== Mrpl45 (Large ribosomal subunit protein mL45), Rattus norvegicus ==

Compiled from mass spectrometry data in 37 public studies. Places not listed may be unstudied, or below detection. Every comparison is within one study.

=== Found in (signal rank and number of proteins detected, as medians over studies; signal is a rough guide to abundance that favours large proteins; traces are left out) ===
• kidney tubules  rank 1000 of 5900 (1 study)
• kidney  rank 1400 of 7300 (3 studies, 1400 to 2100)
• atrial cardiomyocytes  rank 1100 of 4400 (1 study)
• left ventricle  rank 1500 of 5400 (1 study)
• glomerulus  rank 1600 of 6200 (1 study)
• right ventricle  rank 1500 of 5300 (1 study)
• R28 cells  rank 1400 of 4200 (1 study)
• heart  rank 1500 of 4600 (5 studies, 1200 to 1700)
• INS-1E cells  rank 2300 of 10000 (1 study)
• NR8383 cells  rank 1800 of 6000 (1 study)
• INS-1 cells  rank 1700 of 5000 (1 study)
• skeletal muscle  rank 1500 of 3400 (1 study)
• heart left ventricle  rank 1600 of 3300 (4 studies, 800 to 2000)
• primitive heart tube  rank 2300 of 7100 (1 study)
• heart primordium  rank 2400 of 7200 (1 study)
• liver  rank 2200 of 5900 (2 studies, 1900 to 2400)
• bone marrow mesenchymal stromal cells  rank 2400 of 7300 (1 study)
• right atrium  rank 2200 of 5700 (1 study)
• testis  rank 2200 of 5600 (1 study)
• left atrium  rank 2200 of 5600 (1 study)
• spinal cord  rank 2700 of 6900 (2 studies, 1400 to 4100)
• cardiomyocytes  rank 2500 of 5500 (1 study)
• cultured neuronal cells  rank 3000 of 6300 (1 study)
• PC12 cells  rank 2300 of 3900 (1 study)
• frontal cortex  rank 2600 of 4800 (1 study)
• hippocampus  rank 3500 of 8000 (3 studies, 2900 to 4200)
• cerebellar white matter  rank 2700 of 4900 (1 study)
• RCS cells  rank 2300 of 3400 (1 study)
• lung  rank 3700 of 7600 (2 studies, 2700 to 4700)
• cerebellum molecular layer  rank 3100 of 5100 (1 study)
• neurointermediate lobe of pituitary  rank 3900 of 7300 (2 studies, 3400 to 4400)
• cortical neurons  rank 3200 of 4700 (1 study)

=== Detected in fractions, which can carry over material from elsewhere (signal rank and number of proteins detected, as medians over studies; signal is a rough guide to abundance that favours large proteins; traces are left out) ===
• INS-1E cells, membranes  rank 1100 of 9300 (1 study)
• liver, microsomes  rank 1300 of 5400 (1 study)
• INS-1E cells, nucleus  rank 2400 of 9300 (1 study)

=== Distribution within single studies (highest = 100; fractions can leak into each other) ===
• left ventricle 100, right ventricle 88, right atrium 42, left atrium 39
• kidney 100, skeletal muscle 77, testis 52, lung 34
• fractions of INS-1E cells: membranes 100, whole 41, nucleus 35

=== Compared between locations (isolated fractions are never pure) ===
• membrane fraction vs total lysate, in Rattus norvegicus INS-1E cells: 2x higher (n=3)
• tubules vs glomeruli, after ex vivo perifusion, in Rattus norvegicus: 2.3x higher (n=3)
• left atrium vs left ventricle, in heart tissue of rats: 2.4x lower (n=3)
• lung vs kidney, in Rattus norvegicus: 3.1x lower (n=4)
• right atrium vs right ventricle, in heart tissue of rats: 2x lower (n=3)
• testis vs kidney, in Rattus norvegicus: 1.9x lower (n=4)